**Whole-cell proteome of the human OCI-AML3 acute myeloid leukemia cell line (rows 1–241 of 6040)**

OCI-AML3 is a human acute myeloid leukemia line often used as a model of AML with a mutated, cytoplasmically mislocalized nucleophosmin (NPM1). Cultured cells were lysed whole and analysed by label-free shotgun proteomics as part of a panel of AML lines.

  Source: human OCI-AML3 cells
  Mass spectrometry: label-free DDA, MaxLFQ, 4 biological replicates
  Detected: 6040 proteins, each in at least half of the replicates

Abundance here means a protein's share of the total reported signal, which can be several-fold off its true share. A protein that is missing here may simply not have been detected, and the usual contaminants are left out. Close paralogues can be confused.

rank	gene_name	protein	share (%)
1	ACTG1	Actin, cytoplasmic 2	1.4
2	HSP90AB1	Heat shock protein HSP 90-beta	0.95
3	EEF1A1/EEF1A1P5	Elongation factor 1-alpha 1	0.92
4	GAPDH	Glyceraldehyde-3-phosphate dehydrogenase	0.91
5	HSPA8	Heat shock cognate 71 kDa protein	0.78
6	H2BC4/H2BC12/H2BC12L/…	Histone H2B type 1-C/E/F/G/I	0.76
7	ENO1	Alpha-enolase	0.7
8	VIM	Vimentin	0.69
9	MYH9	Myosin-9	0.67
10	TUBA1B	Tubulin alpha-1B chain	0.64
11	MSN	Moesin	0.64
12	EEF2	Elongation factor 2	0.64
13	TUBB	Tubulin beta chain	0.63
14	P4HB	Protein disulfide-isomerase	0.6
15	ALDOA	Fructose-bisphosphate aldolase A	0.58
16	PRKDC	DNA-dependent protein kinase catalytic subunit	0.57
17	H2AC18/H2AC20	Histone H2A type 2-A	0.57
18	FLNA	Filamin-A	0.56
19	HNRNPA2B1	Heterogeneous nuclear ribonucleoproteins A2/B1	0.49
20	HSPD1	60 kDa heat shock protein, mitochondrial	0.49
21	FASN	Fatty acid synthase	0.48
22	NCL	Nucleolin	0.47
23	PKM	Pyruvate kinase PKM	0.47
24	H4C1	Histone H4	0.42
25	TLN1	Talin-1	0.42
26	PGK1	Phosphoglycerate kinase 1	0.4
27	PPIA	Peptidyl-prolyl cis-trans isomerase A	0.4
28	CFL1	Cofilin-1	0.39
29	TPI1	Triosephosphate isomerase	0.38
30	HSP90AA1	Heat shock protein HSP 90-alpha	0.37
31	TPM3	Tropomyosin alpha-3 chain	0.34
32	ACTN4	Alpha-actinin-4	0.33
33	H1-2	Histone H1.2	0.33
34	HNRNPK	Heterogeneous nuclear ribonucleoprotein K	0.33
35	HNRNPU	Heterogeneous nuclear ribonucleoprotein U	0.33
36	LDHA	L-lactate dehydrogenase A chain	0.3
37	CLTC	Clathrin heavy chain 1	0.29
38	PFN1	Profilin-1	0.29
39	HSPA9	Stress-70 protein, mitochondrial	0.27
40	CKAP4	Cytoskeleton-associated protein 4	0.27
41	LDHB	L-lactate dehydrogenase B chain	0.27
42	HNRNPA1	Heterogeneous nuclear ribonucleoprotein A1	0.27
43	TKT	Transketolase	0.26
44	HSPA5	Endoplasmic reticulum chaperone BiP	0.26
45	ATP5F1B	ATP synthase F(1) complex subunit beta, mitochondrial	0.26
46	ATP5F1A	ATP synthase F(1) complex subunit alpha, mitochondrial	0.26
47	HNRNPM	Heterogeneous nuclear ribonucleoprotein M	0.26
48	PGAM1	Phosphoglycerate mutase 1	0.26
49	CALR	Calreticulin	0.26
50	YWHAE	14-3-3 protein epsilon	0.25
51	NPM1	Nucleophosmin	0.25
52	LMNB1	Lamin-B1	0.25
53	PDIA3	Protein disulfide-isomerase A3	0.25
54	HSP90B1	Endoplasmin	0.23
55	KPNB1	Importin subunit beta-1	0.23
56	ACTN1	Alpha-actinin-1	0.23
57	DHX9	ATP-dependent RNA helicase A	0.22
58	DDX5	Probable ATP-dependent RNA helicase DDX5	0.22
59	LCP1	Plastin-2	0.22
60	H3C15	Histone H3.2	0.21
61	H1-5	Histone H1.5	0.21
62	CORO1A	Coronin-1A	0.21
63	MDH2	Malate dehydrogenase, mitochondrial	0.2
64	NME2	Nucleoside diphosphate kinase B	0.2
65	PTBP1	Polypyrimidine tract-binding protein 1	0.2
66	LRPPRC	Leucine-rich PPR motif-containing protein, mitochondrial	0.2
67	CANX	Calnexin	0.2
68	HNRNPC	Heterogeneous nuclear ribonucleoproteins C1/C2	0.2
69	TAGLN2	Transgelin-2	0.2
70	YWHAZ	14-3-3 protein zeta/delta	0.19
71	STIP1	Stress-induced-phosphoprotein 1	0.19
72	GANAB	Neutral alpha-glucosidase AB	0.19
73	XRCC5	X-ray repair cross-complementing protein 5	0.19
74	CAP1	Adenylyl cyclase-associated protein 1	0.19
75	EEF1G	Elongation factor 1-gamma	0.19
76	PLEC	Plectin	0.19
77	CCT2	T-complex protein 1 subunit beta	0.19
78	IMPDH2	Inosine-5'-monophosphate dehydrogenase 2	0.19
79	ARHGDIB	Rho GDP-dissociation inhibitor 2	0.19
80	LMNA	Prelamin-A/C	0.19
81	CCT8	T-complex protein 1 subunit theta	0.18
82	XRCC6	X-ray repair cross-complementing protein 6	0.18
83	RNH1	Ribonuclease inhibitor	0.18
84	EIF4A1	Eukaryotic initiation factor 4A-I	0.18
85	AK2	Adenylate kinase 2, mitochondrial	0.18
86	RPS4X	Small ribosomal subunit protein eS4, X isoform	0.18
87	TMSB4X	Thymosin beta-4	0.18
88	TRIM28	Transcription intermediary factor 1-beta	0.18
89	CES1	Liver carboxylesterase 1	0.18
90	PTPN6	Tyrosine-protein phosphatase non-receptor type 6	0.18
91	PARK7	Parkinson disease protein 7	0.17
92	ANXA2/ANXA2P2	Annexin A2	0.17
93	UBA1	Ubiquitin-like modifier-activating enzyme 1	0.17
94	CCT3	T-complex protein 1 subunit gamma	0.17
95	VCP	Transitional endoplasmic reticulum ATPase	0.16
96	PYGL	Glycogen phosphorylase, liver form	0.16
97	ACLY	ATP-citrate synthase	0.16
98	HADHA	Trifunctional enzyme subunit alpha, mitochondrial	0.16
99	HNRNPA3	Heterogeneous nuclear ribonucleoprotein A3	0.16
100	IQGAP1	Ras GTPase-activating-like protein IQGAP1	0.16
101	HNRNPH1	Heterogeneous nuclear ribonucleoprotein H	0.16
102	RPS27A	Ubiquitin-ribosomal protein eS31 fusion protein	0.16
103	GPI	Glucose-6-phosphate isomerase	0.15
104	RPL3	Large ribosomal subunit protein uL3	0.15
105	RPS3A	Small ribosomal subunit protein eS1	0.15
106	DYNC1H1	Cytoplasmic dynein 1 heavy chain 1	0.15
107	SERBP1	SERPINE1 mRNA-binding protein 1	0.15
108	PARP1	Poly [ADP-ribose] polymerase 1	0.15
109	HNRNPL	Heterogeneous nuclear ribonucleoprotein L	0.15
110	ANXA6	Annexin	0.15
111	ILF3	Interleukin enhancer-binding factor 3	0.15
112	CCT5	T-complex protein 1 subunit epsilon	0.15
113	AHNAK	Neuroblast differentiation-associated protein AHNAK	0.15
114	CSE1L	Exportin-2	0.15
115	RPL4	Large ribosomal subunit protein uL4	0.15
116	EPRS1	Bifunctional glutamate/proline--tRNA ligase	0.14
117	RPL6	Large ribosomal subunit protein eL6	0.14
118	PABPC1	Polyadenylate-binding protein 1	0.14
119	CLIC1	Chloride intracellular channel protein 1	0.14
120	RPS3	Small ribosomal subunit protein uS3	0.14
121	EIF3A	Eukaryotic translation initiation factor 3 subunit A	0.14
122	EIF5A/EIF5AL1	Eukaryotic translation initiation factor 5A-1	0.14
123	PRDX6	Peroxiredoxin-6	0.14
124	PCBP1	Poly(rC)-binding protein 1	0.14
125	CTSG	Cathepsin G	0.14
126	BASP1	Brain acid soluble protein 1	0.14
127	SLC25A6	ADP/ATP translocase 3	0.14
128	GDI2	Rab GDP dissociation inhibitor beta	0.14
129	RAN	GTP-binding nuclear protein Ran	0.14
130	LGALS1	Galectin-1	0.13
131	TALDO1	Transaldolase	0.13
132	PPP2R1A	Serine/threonine-protein phosphatase 2A 65 kDa regulatory subunit A alpha isoform	0.13
133	SFPQ	Splicing factor, proline- and glutamine-rich	0.13
134	HSPA4	Heat shock 70 kDa protein 4	0.13
135	HNRNPR	Heterogeneous nuclear ribonucleoprotein R	0.13
136	HNRNPD	Heterogeneous nuclear ribonucleoprotein D0	0.13
137	MATR3	Matrin-3	0.13
138	CCT4	T-complex protein 1 subunit delta	0.13
139	CAT	Catalase	0.13
140	RBBP4	Histone-binding protein RBBP4	0.12
141	RACK1	Small ribosomal subunit protein RACK1	0.12
142	TCP1	T-complex protein 1 subunit alpha	0.12
143	ETFA	Electron transfer flavoprotein subunit alpha, mitochondrial	0.12
144	SYNCRIP	Heterogeneous nuclear ribonucleoprotein Q	0.12
145	SND1	Staphylococcal nuclease domain-containing protein 1	0.12
146	EEF1D	Elongation factor 1-delta	0.12
147	CCT6A	T-complex protein 1 subunit zeta	0.12
148	KHSRP	Far upstream element-binding protein 2	0.12
149	DDX39B	Spliceosome RNA helicase DDX39B	0.12
150	TUFM	Elongation factor Tu, mitochondrial	0.12
151	MCM6	DNA replication licensing factor MCM6	0.12
152	RPS5	Small ribosomal subunit protein uS7	0.12
153	RPL7A	Large ribosomal subunit protein eL8	0.12
154	STMN1	Stathmin	0.11
155	PCNA	Proliferating cell nuclear antigen	0.11
156	ACTR3	Actin-related protein 3	0.11
157	ACTC1/ACTA1	Actin, alpha cardiac muscle 1	0.11
158	HSPA1A	Heat shock 70 kDa protein 1A	0.11
159	PRDX1	Peroxiredoxin-1	0.11
160	RPL8	Large ribosomal subunit protein uL2	0.11
161	S100A11	Protein S100-A11	0.11
162	PDIA4	Protein disulfide-isomerase A4	0.11
163	RPS19	Small ribosomal subunit protein eS19	0.11
164	CCT7	T-complex protein 1 subunit eta	0.11
165	MTHFD1	C-1-tetrahydrofolate synthase, cytoplasmic	0.11
166	NNT	NAD(P) transhydrogenase, mitochondrial	0.11
167	IMMT	MICOS complex subunit MIC60	0.11
168	RPL5	Large ribosomal subunit protein uL18	0.11
169	EIF4G1	Eukaryotic translation initiation factor 4 gamma 1	0.11
170	PA2G4	Proliferation-associated protein 2G4	0.11
171	RPN1	Dolichyl-diphosphooligosaccharide--protein glycosyltransferase subunit 1	0.11
172	MCM3	DNA replication licensing factor MCM3	0.11
173	MCM4	DNA replication licensing factor MCM4	0.11
174	RPLP2	Large ribosomal subunit protein P2	0.11
175	FH	Fumarate hydratase, mitochondrial	0.11
176	CAPG	Macrophage-capping protein	0.11
177	IDH1	Isocitrate dehydrogenase [NADP] cytoplasmic	0.11
178	HNRNPA0	Heterogeneous nuclear ribonucleoprotein A0	0.11
179	SNRNP200	U5 small nuclear ribonucleoprotein 200 kDa helicase	0.11
180	RPL17	Large ribosomal subunit protein uL22	0.11
181	RPS12	Small ribosomal subunit protein eS12	0.11
182	SOD1	Superoxide dismutase [Cu-Zn]	0.1
183	VARS1	Valine--tRNA ligase	0.1
184	RPL10A	Large ribosomal subunit protein uL1	0.1
185	TPR	Nucleoprotein TPR	0.1
186	RPS2	Small ribosomal subunit protein uS5	0.1
187	RPL15	Large ribosomal subunit protein eL15	0.1
188	FABP5	Fatty acid-binding protein 5	0.1
189	PRPF8	Pre-mRNA-processing-splicing factor 8	0.1
190	RPLP0/RPLP0P6	Large ribosomal subunit protein uL10	0.1
191	ARHGAP1	Rho GTPase-activating protein 1	0.1
192	RPL12	Large ribosomal subunit protein uL11	0.099
193	AARS1	Alanine--tRNA ligase, cytoplasmic	0.099
194	TXN	Thioredoxin	0.099
195	RPSA	Small ribosomal subunit protein uS2	0.097
196	PHB1	Prohibitin 1	0.097
197	RPL7	Large ribosomal subunit protein uL30	0.097
198	YWHAG	14-3-3 protein gamma	0.097
199	SET	Protein SET	0.096
200	SSB	Lupus La protein	0.096
201	PRKCSH	Glucosidase 2 subunit beta	0.096
202	WDR1	WD repeat-containing protein 1	0.095
203	MCM7	DNA replication licensing factor MCM7	0.095
204	TUBB4B	Tubulin beta-4B chain	0.095
205	RPL26	Large ribosomal subunit protein uL24	0.094
206	HMGB1/HMGB1P1	High mobility group protein B1	0.094
207	GRB2	Growth factor receptor-bound protein 2	0.094
208	CA2	Carbonic anhydrase 2	0.094
209	ATIC	Bifunctional purine biosynthesis protein ATIC	0.094
210	PDIA6	Protein disulfide-isomerase A6	0.093
211	SF3B1	Splicing factor 3B subunit 1	0.092
212	MYL6	Myosin light polypeptide 6	0.092
213	PSME1	Proteasome activator complex subunit 1	0.092
214	CALM1	Calmodulin	0.091
215	PTMA	Prothymosin alpha	0.091
216	NONO	Non-POU domain-containing octamer-binding protein	0.091
217	DPYSL2	Dihydropyrimidinase-related protein 2	0.09
218	ITGB2	Integrin beta-2	0.09
219	IPO5	Importin-5	0.09
220	APEX1	DNA repair nuclease/redox regulator APEX1	0.089
221	TARS1	Threonine--tRNA ligase 1, cytoplasmic	0.089
222	ACAT1	Acetyl-CoA acetyltransferase, mitochondrial	0.089
223	DDX21	Nucleolar RNA helicase 2	0.088
224	VDAC1	Non-selective voltage-gated ion channel VDAC1	0.088
225	PDCD6IP	Programmed cell death 6-interacting protein	0.087
226	CAD	Multifunctional protein CAD	0.087
227	SAMHD1	Deoxynucleoside triphosphate triphosphohydrolase SAMHD1	0.087
228	MCM5	DNA replication licensing factor MCM5	0.087
229	HSPH1	Heat shock protein 105 kDa	0.086
230	RPS9	Small ribosomal subunit protein uS4	0.086
231	PRDX3	Thioredoxin-dependent peroxide reductase, mitochondrial	0.086
232	PPIB	Peptidyl-prolyl cis-trans isomerase B	0.086
233	PRDX2	Peroxiredoxin-2	0.086
234	RPS10-NUDT3	Small ribosomal subunit protein eS10	0.085
235	MACROH2A1	Core histone macro-H2A.1	0.085
236	RNPEP	Aminopeptidase B	0.085
237	ANP32A	Acidic leucine-rich nuclear phosphoprotein 32 family member A	0.084
238	NUMA1	Nuclear mitotic apparatus protein 1	0.084
239	HADHB	Trifunctional enzyme subunit beta, mitochondrial	0.084
240	CDC42	Cell division control protein 42 homolog	0.084
241	GCN1	Stalled ribosome sensor GCN1	0.083

The most abundant proteins are cytoskeletal components, glycolytic enzymes, translation factors, chaperones and RNA-binding hnRNPs, a typical profile for a proliferating leukemia line. Nucleophosmin itself is among the abundant proteins.